Small molecules in the liver of beta-thalassemia (HbbTh3/+) mice by positive-ion LC-MS

HbbTh3/+ mice carry a heterozygous deletion of both adult beta-globin genes and model beta-thalassemia intermedia. Livers from aged animals were snap frozen, extracted in cold methanol, acetonitrile and water, and measured by reversed-phase LC-MS in positive ion mode. In this disease the liver helps clear damaged red cells and is prone to iron loading.

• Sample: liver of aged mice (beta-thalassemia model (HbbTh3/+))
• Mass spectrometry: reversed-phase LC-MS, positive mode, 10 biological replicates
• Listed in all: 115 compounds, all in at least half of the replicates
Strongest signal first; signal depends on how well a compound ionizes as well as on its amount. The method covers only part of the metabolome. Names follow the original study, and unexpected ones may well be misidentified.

Metabolite,Found in
Glutathione,10/10
Valine,10/10
Carnitine,10/10
Nicotinamide,10/10
Leucine,10/10
Choline,10/10
Creatine,10/10
Hypoxanthine,10/10
Proline,10/10
AMP,10/10
Glutamine,10/10
5-Oxoproline,10/10
Glutamic acid,10/10
Lysine,10/10
CAR 3:0,10/10
Spermidine,10/10
Adenosine,10/10
N-Methylethanolamine phosphate,10/10
CAR 4:0;OH,10/10
Tyrosine,10/10
Phenylalanine,10/10
Histidine,10/10
Tryptophan,10/10
CAR 4:0,10/10
Methionine,10/10
Adenine,10/10
Dimethylglycine,10/10
Acetylcholine,10/10
Inosine,10/10
5-Hydroxyisouric acid,10/10
Threonine,10/10
Sphingosine,10/10
Cysteinylglycine,10/10
Glycine,10/10
S-Adenosylhomocysteine,10/10
Ornithine,10/10
Picolinic acid,10/10
CAR 6:0,10/10
Anthranilic acid,10/10
CAR 16:0,10/10
gamma-Glutamylcysteine,10/10
CAR 18:1,10/10
Hypotaurine,10/10
Hydroxyisovalerylcarnitine,10/10
Guanidoacetic acid,10/10
Cysteine,10/10
Serine,10/10
NAD+,10/10
Asparagine,10/10
gamma-Glutamylputrescine,10/10
CAR 6:0;DC,10/10
gamma-Oxalocrotonic acid,10/10
Guanine,10/10
CoA 18:2,10/10
Creatinine,10/10
Guanosine,10/10
Citrulline,10/10
S-Adenosylmethionine,10/10
Indole-3-acetaldehyde,10/10
3-Methyldioxyindole,10/10
Arginine,10/10
6-Phosphogluconic acid,10/10
CAR 18:0,10/10
Allantoic acid,10/10
CAR 16:1,10/10
N-Acetylcitrulline,10/10
N-Acetylornithine,10/10
Phosphoserine,10/10
gamma-Glutamyl-gamma-aminobutyric acid,10/10
CAR 20:4,10/10
Cytosine,10/10
CAR 4:0;DC,10/10
CAR 8:0,10/10
CAR 14:0,10/10
dAMP,10/10
gamma-Glutamylalanine,10/10
Indole,10/10
Putrescine,10/10
S-Glutathionylcysteine,10/10
FMN,10/10
Pantetheine 4'-phosphate,10/10
Pyridoxamine 5'-phosphate,10/10
CAR 10:1,10/10
Dopamine,10/10
gamma-Glutamylglutamine,10/10
CAR 12:1,10/10
"5,10-Methenyltetrahydrofolic acid",10/10
CAR 14:1,10/10
Serotonin,10/10
CAR 12:0,10/10
Spermine,10/10
CAR 18:2;OH,10/10
Carnosine,10/10
Thymine,10/10
CAR 8:1,10/10
CDP-choline,10/10
S-Lactoylglutathione,10/10
5-Phosphoribosylamine,10/10
NADP+,10/10
CAR 5:1,10/10
Indoxyl,10/10
Formyl-5-hydroxykynurenamine or Kynurenine,10/10
Indole-3-acetic acid,10/10
"2',3'-Cyclic CMP",10/10
CDP,10/10
Pyridoxal,10/10
Pantetheine,10/10
Biliverdin,10/10
4'-Phosphopantothenic acid,10/10
Glucosamine,10/10
N-Formylkynurenine,10/10
Adenylosuccinic acid,10/10
Indolepyruvic acid,10/10
Phosphocreatine,8/10
10-Formyldihydrofolic acid,10/10

Glutathione and valine dominate, followed by carnitine, nicotinamide, leucine, choline and creatine. This is a typical positive-mode liver profile rich in amino acids and acylcarnitines.